== LIGHT HARVESTING CHLOROPHYLL A/B BINDING PROTEIN 1.2, chlorophyll A/B binding protein 3 (CAB3), Arabidopsis thaliana [AT1G29910.1] ==

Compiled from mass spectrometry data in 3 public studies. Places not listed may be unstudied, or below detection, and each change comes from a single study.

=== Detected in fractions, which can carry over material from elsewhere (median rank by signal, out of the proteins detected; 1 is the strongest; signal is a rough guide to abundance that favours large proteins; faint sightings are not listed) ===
shoot, thylakoids | #5 of 2600 (1 study)

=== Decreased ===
gnat7 knockout vs wild type — rosette leaves of 7-week-old Arabidopsis thaliana Col-0 plants grown in short days — 1.6× (n=4)
proUBQ10::sfGFP-MfnG (OMY-producing) vs wild type — shoots of 14-day-old Arabidopsis thaliana seedlings grown on MS Gelzan plates — 1.8× (n=3)